POLR1A (DNA-directed RNA polymerase I subunit RPA1), Homo sapiens [O95602] (entries 1 to 221 of 663)

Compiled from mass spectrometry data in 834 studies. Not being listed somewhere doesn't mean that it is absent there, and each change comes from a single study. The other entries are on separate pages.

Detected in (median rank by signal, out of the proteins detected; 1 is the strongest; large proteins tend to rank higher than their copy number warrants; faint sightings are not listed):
• SK-MEL-239 cells — #130 of 4700 (1 study)
• SNU-C5 cells (Homo sapiens with Escherichia coli) — #320 of 9100 (1 study)
• urothelial cells (Homo sapiens with BK polyomavirus) — #300 of 7500 (1 study)
• MEL202 R625G-DEG cells — #300 of 7900 (1 study)
• urothelial cells — #300 of 7500 (1 study)
• JJN-3 cells — #330 of 8400 (1 study)
• SNU-C5 cells — #330 of 8000 (1 study)
• TEX cells — #300 of 6800 (1 study)
• D283 Med cells — #370 of 9600 (1 study)
• EBC-1 cells — #350 of 7100 (1 study)
• THP-1 macrophages (Homo sapiens with Vaccinia virus) — #380 of 7200 (1 study)
• NCI-H929 cells — #530 of 8500 (1 study)
• renal proximal tubular epithelial cells (Homo sapiens with BK polyomavirus) — #500 of 7500 (1 study)
• NCI-H1568 cells — #490 of 7200 (1 study)
• renal proximal tubular epithelial cells — #500 of 7500 (1 study)
• NALM-6 cells — #550 of 8100 (1 study)
• HCCLM3 cells — #470 of 5800 (1 study)
• A549 cells (Homo sapiens with Simian adenovirus Y25 with Severe acute respiratory syndrome coronavirus 2) — #490 of 6400 (1 study)
• cultured breast cell line — #530 of 6900 (1 study)
• KBM-7 cells — #550 of 7500 (1 study)
• RC-K8 cells — #600 of 7800 (1 study)
• OCI-Ly1 cells — #600 of 7900 (1 study)
• 1BR3-hTERT cells — #590 of 7400 (1 study)
• K029A cells — #570 of 6600 (1 study)
• fibroblasts (Homo sapiens with Human betaherpesvirus 5) — #600 of 6900 (1 study)
• A549 cells (Homo sapiens with Human adenovirus C serotype 5) — #550 of 5600 (1 study)
• cancer cell lines — #620 of 6900 (2 studies, 480 to 760)
• ovarian clear cell carcinoma cells — #620 of 6100 (1 study)
• 1321N1 cells — #820 of 11000 (1 study)
• HaCaT cells (Homo sapiens with Human alphaherpesvirus 1) — #620 of 5800 (1 study)
• 293T cells (Homo sapiens with Severe acute respiratory syndrome coronavirus 2) — #720 of 7600 (1 study)
• LM2 cells — #720 of 7400 (1 study)
• cervical squamous cell carcinoma cells — #680 of 6300 (1 study)
• VM-Cub-1 cells — #430 of 2400 (1 study)
• KM12L4a cells — #660 of 5600 (1 study)
• GP2d cells — #740 of 6200 (1 study)
• cardiac organoids — #800 of 6600 (1 study)
• KYSE-270 cells — #910 of 8300 (1 study)
• low-grade serous ovarian cancer cells — #600 of 3400 (1 study)
• N/TERT-1 keratinocytes — #860 of 6900 (1 study)
• SK-MEL-28 cells — #900 of 7000 (2 studies, 730 to 1100)
• Hep3B2.1-7 cells — #900 of 6600 (1 study)
• SF188 cells — #590 of 2800 (1 study)
• BT-20 cells — #1000 of 8100 (1 study)
• giant cell tumor of bone cells — #950 of 7000 (1 study)
• TIG-3 cells — #920 of 6700 (1 study)
• naive pluripotent stem cells — #760 of 4300 (1 study)
• MD55A3 cells — #1000 of 7700 (1 study)
• mesangial cells — #980 of 6800 (1 study)
• Huh7 cells (Homo sapiens with SARS coronavirus) — #950 of 6500 (1 study)
• hTERT RPE-1 cells — #1000 of 7100 (3 studies, 700 to 1800)
• acute myeloid leukemia cells — #810 of 4300 (1 study)
• A549-hACE2 cells — #1000 of 6700 (1 study)
• LS180 cells — #1300 of 11000 (1 study)
• A549-hACE2 cells (Homo sapiens with Severe acute respiratory syndrome coronavirus 2) — #1000 of 6700 (1 study)
• Ewing sarcoma xenograft tumors (Homo sapiens with Mus musculus) — #950 of 5600 (1 study)
• U1 cells (Homo sapiens with Human immunodeficiency virus 1) — #1000 of 6400 (1 study)
• HBLAK cells — #630 of 2400 (1 study)
• MDA-MB-231-LM2 cells — #980 of 5600 (1 study)
• bone marrow mesenchymal stem cells — #1100 of 7100 (1 study)
• LS1034 cells — #1200 of 7900 (1 study)
• HAP1 cells — #1200 of 7100 (11 studies, middle half 680 to 2100)
• CHP-212 cells — #610 of 1900 (1 study)
• osteosarcoma cells — #1200 of 7100 (1 study)
• Flp-In T-REx 293 cells — #1300 of 8300 (1 study)
• SUM159PT cells — #1100 of 5600 (5 studies, 540 to 3300)
• SCC13 cells — #960 of 4400 (1 study)
• KM12 cells — #1100 of 5500 (2 studies, 1000 to 1100)
• fibroblasts (Homo sapiens with human cytomegalovirus) — #1200 of 6600 (1 study)
• pancreatic cancer cells — #1200 of 6300 (3 studies, 860 to 3300)
• Huh7 cells (Homo sapiens with MERS coronavirus) — #1200 of 6900 (1 study)
• Calu-3 cells — #1300 of 7400 (2 studies, 620 to 2000)
• embryonic stem cells — #1300 of 7100 (6 studies, 690 to 4100)
• Calu-3 cells (Homo sapiens with Severe acute respiratory syndrome coronavirus 2) — #1300 of 7400 (4 studies, 600 to 2000)
• KMS-34 cells — #1100 of 4700 (1 study)
• BLM cells — #1400 of 7700 (1 study)
• RKO cells — #1200 of 5600 (8 studies, middle half 990 to 1400)
• KG-1 cells — #1200 of 6000 (1 study)
• RT-112 cells — #810 of 2600 (1 study)
• MDA-MB-435 cells — #720 of 2000 (1 study)
• A549 cells (Homo sapiens with Influenza A virus) — #1300 of 7100 (4 studies, 1200 to 2900)
• SU.86.86 cells — #1400 of 7900 (1 study)
• A549 cells (Homo sapiens with Influenza B virus) — #1200 of 5300 (1 study)
• HFFF-TERT fibroblasts (Homo sapiens with Human betaherpesvirus 5) — #1400 of 7000 (2 studies, 1200 to 1500)
• HL-60 cells — #1100 of 4600 (6 studies, 420 to 2000)
• peripheral blood leukocytes — #1000 of 4100 (1 study)
• gastric cancer cell lines — #1400 of 7500 (1 study)
• OMM2.3 cells — #950 of 3300 (1 study)
• HPAC cells — #1300 of 6100 (1 study)
• SK-MEL-147 cells — #1500 of 8000 (1 study)
• TT cells — #1500 of 8100 (1 study)
• melanoma — #1500 of 7400 (2 studies, 1200 to 1700)
• SNU-423 cells — #1400 of 6600 (1 study)
• cultured cancer cells — #1600 of 8300 (1 study)
• T2 cells — #1200 of 4700 (1 study)
• embryoid bodies — #1500 of 7200 (1 study)
• induced pluripotent stem cells — #1500 of 7500 (16 studies, middle half 1400 to 2100)
• SCaBER cells — #1300 of 5400 (1 study)
• SK-MEL-2 cells — #1400 of 6600 (1 study)
• HFFF-TERT fibroblasts (Homo sapiens with human cytomegalovirus) — #1300 of 5800 (1 study)
• UPMD2 cells — #990 of 3200 (1 study)
• ML-2 cells — #1400 of 5800 (1 study)
• 451Lu cells — #1100 of 4000 (1 study)
• HEK293T cells (Homo sapiens with Human immunodeficiency virus 1) — #500 of 800 (1 study)
• AML blasts — #1400 of 5800 (2 studies, 830 to 1900)
• 293T cells — #1300 of 5400 (2 studies, 690 to 1900)
• SW1990 cells — #1500 of 7000 (1 study)
• tumor pericytes — #1400 of 5600 (1 study)
• MM6 cells — #1400 of 5900 (1 study)
• HFFF-TERT fibroblasts — #1500 of 6900 (2 studies, 1400 to 1600)
• ME-1 cells — #1400 of 5800 (1 study)
• UM-UC-3 cells — #1200 of 4100 (2 studies, 770 to 1600)
• CD34+ hematopoietic stem/progenitor cells — #1500 of 7000 (1 study)
• bone marrow plasma cells — #1400 of 5900 (1 study)
• MNT-1 cells — #1400 of 5800 (2 studies, 950 to 1900)
• LP-1 cells — #1700 of 8100 (1 study)
• PLB-985 cells — #1400 of 5900 (1 study)
• HEK293T cells (Homo sapiens with Human immunodeficiency virus 2) — #560 of 890 (1 study)
• OCI-AML5 cells — #1500 of 5900 (1 study)
• WM239A cells — #1600 of 7200 (1 study)
• HD-MB03 cells — #1300 of 4300 (2 studies, 1100 to 1400)
• SD-1 cells — #1400 of 5700 (1 study)
• HFFF-TERT fibroblasts (Homo sapiens with Vaccinia virus) — #1600 of 6900 (2 studies, 1400 to 1700)
• U937 cells — #1500 of 5800 (5 studies, 670 to 1800)
• neural progenitor cells — #1700 of 7500 (2 studies, 1400 to 1900)
• NT2-D1 cells — #1300 of 4800 (1 study)
• AsPC-1 cells — #1400 of 5300 (2 studies, 1300 to 1500)
• lymphoma cell lines — #1800 of 9100 (1 study)
• SIG-M5 cells — #1500 of 5800 (1 study)
• SK-N-BE(2) cells (Homo sapiens with Human alphaherpesvirus 3) — #1500 of 5600 (1 study)
• A673 cells — #1500 of 5900 (2 studies, 840 to 2200)
• KG-1a cells — #1500 of 6000 (1 study)
• PL-21 cells — #1500 of 5700 (1 study)
• MIA PaCa-2 cells — #1600 of 6100 (8 studies, middle half 960 to 2000)
• SET-2 cells — #1500 of 5900 (1 study)
• A431 cells — #1800 of 7900 (3 studies, 1500 to 3100)
• glioblastoma cells — #1700 of 7200 (3 studies, 920 to 3400)
• Merkel cell carcinoma xenograft tumor (Homo sapiens with Mus musculus) — #2100 of 11000 (1 study)
• MDA-MB-468 cells — #1500 of 5600 (5 studies, 1100 to 2100)
• ARPE-19 cells — #1900 of 8300 (1 study)
• Panc 10.05 cells — #1500 of 5500 (1 study)
• OCI-AML3 cells — #1400 of 4300 (3 studies, 790 to 1900)
• iPSC-derived myoblasts — #1600 of 5700 (1 study)
• ERα-CALUX cells — #1400 of 4700 (1 study)
• SKM-1 cells — #1600 of 6000 (1 study)
• Caco-2 cells — #1600 of 5700 (4 studies, 1200 to 2500)
• OCI-AML2 cells — #1500 of 5200 (2 studies, 1300 to 1700)
• osteoblasts — #1800 of 7100 (1 study)
• Mono-Mac-6 cells — #1600 of 6000 (1 study)
• CD4+ T cells — #1900 of 7700 (2 studies, 1600 to 2200)
• prostate cancer organoids — #1800 of 7100 (1 study)
• HEL92.1.7 cells — #1600 of 5800 (1 study)
• VCaP cells — #1700 of 6300 (2 studies, 1600 to 1800)
• EA.hy926 cells — #1900 of 7900 (2 studies, 1500 to 2400)
• HFFF2 cells (Homo sapiens with Human betaherpesvirus 5) — #1800 of 6800 (1 study)
• OVCAR-8 cells — #1700 of 6300 (2 studies, 920 to 2600)
• SW48 cells — #1300 of 3400 (1 study)
• A549 cells — #1800 of 6500 (24 studies, middle half 1300 to 2500)
• HEK293 cells — #1800 of 6500 (40 studies, middle half 1200 to 2300)
• OECM-1 cells — #1800 of 6700 (1 study)
• peripheral blood leukemia cells — #1700 of 5600 (3 studies, 1300 to 1900)
• OCI cells — #1200 of 2900 (1 study)
• fibroblasts (Homo sapiens with Murine respirovirus) — #1900 of 7300 (1 study)
• EOL-1 cells — #1700 of 5900 (1 study)
• HEK293T cells — #1700 of 5500 (39 studies, middle half 1100 to 2200)
• A549-ACE2 cells — #1700 of 5700 (3 studies, 1300 to 2500)
• WaGa cells (Homo sapiens with Merkel cell polyomavirus) — #1400 of 4200 (1 study)
• LN-229 cells — #1200 of 2900 (1 study)
• SW620 cells — #1800 of 6500 (5 studies, 1500 to 2900)
• Huh7 cells (Homo sapiens with Severe acute respiratory syndrome coronavirus 2) — #1700 of 5900 (2 studies, 740 to 2700)
• RPMI-8226 cells — #1800 of 6200 (2 studies, 1300 to 2200)
• MCF10A cells — #1900 of 6800 (6 studies, 920 to 3600)
• fibroblasts — #1900 of 7300 (3 studies, 970 to 2400)
• Ewing sarcoma cells — #1900 of 7300 (1 study)
• U2OS cells — #1800 of 5900 (16 studies, middle half 1100 to 2300)
• MAST109 cells — #2100 of 8700 (1 study)
• KCNR cells — #2100 of 8700 (1 study)
• SW1710 cells — #1200 of 2500 (1 study)
• LNCaP cells — #1800 of 6000 (7 studies, 720 to 2800)
• RS4;11 cells — #1800 of 5800 (1 study)
• kidney tubular epithelial cells — #2200 of 9200 (1 study)
• PSN1 cells — #2200 of 8900 (1 study)
• Kasumi-1 cells — #1500 of 4500 (3 studies, 1200 to 1700)
• SK-N-BE(2) cells — #1900 of 6600 (2 studies, 1200 to 2600)
• UT-7 cells — #1800 of 5900 (1 study)
• RH36 cells — #1500 of 4300 (1 study)
• trophectoderm-like cells — #2200 of 8600 (1 study)
• Mast97 cells — #2200 of 8700 (1 study)
• HUVEC-CS cells — #1800 of 5900 (1 study)
• A549-ACE2 cells (Homo sapiens with Severe acute respiratory syndrome coronavirus 2) — #1800 of 5700 (3 studies, 1500 to 2700)
• peripheral blood AML blasts — #1800 of 5500 (1 study)
• colorectal cancer organoids — #1900 of 6300 (2 studies, 1700 to 2100)
• HaCaT cells — #2000 of 7100 (4 studies, 620 to 3100)
• BT40 cells — #1600 of 4600 (1 study)
• COR-L24 cells — #2200 of 8500 (1 study)
• A-498 cells — #1700 of 5300 (2 studies, 1300 to 2200)
• PEO1 cells — #1900 of 6300 (1 study)
• Caco-2 cells (Homo sapiens with Severe acute respiratory syndrome coronavirus 2) — #1700 of 5100 (4 studies, 1200 to 2500)
• RD cells — #2100 of 7700 (2 studies, 1800 to 2400)
• iPSC-derived cardiomyocytes — #2200 of 8600 (2 studies, 2200 to 2300)
• OPM-2 cells — #2200 of 8100 (1 study)
• NCI-H1975 cells — #2200 of 7900 (1 study)
• T24 cells — #2100 of 7700 (2 studies, 600 to 3700)
• valve interstitial cells — #2100 of 7600 (1 study)
• H441 cells — #2100 of 7600 (3 studies, 1900 to 2400)
• mesenchymal stem cells — #2000 of 6900 (2 studies, 1700 to 2400)
• 22Rv1 cells — #1800 of 5600 (6 studies, 1300 to 2800)
• HCT116 cells — #1900 of 5700 (29 studies, middle half 1500 to 2200)
• colorectal adenoma — #1800 of 5200 (2 studies, 1600 to 2000)
• H4 cells — #1800 of 5100 (1 study)
• U-87 MG cells — #2200 of 7900 (2 studies, 1800 to 2700)
• NB1 cells — #2300 of 8300 (2 studies, 1600 to 3000)
• JeKo-1 cells — #1900 of 5500 (1 study)
• iPSC-derived neuronal cells — #2200 of 7600 (1 study)
• HEK293T cells (Homo sapiens with Severe acute respiratory syndrome coronavirus 2) — #1800 of 5200 (1 study)
• OV81.2 cells — #2100 of 7200 (1 study)
• GAMG cells — #2100 of 7000 (2 studies, 1700 to 2600)
• CHME3 cells — #1600 of 3800 (1 study)
• MDA-MB-231 cells — #1800 of 5100 (27 studies, middle half 1500 to 2200)
• 92-1 cells — #1400 of 2900 (1 study)
• urothelial tumoroids — #1600 of 3800 (1 study)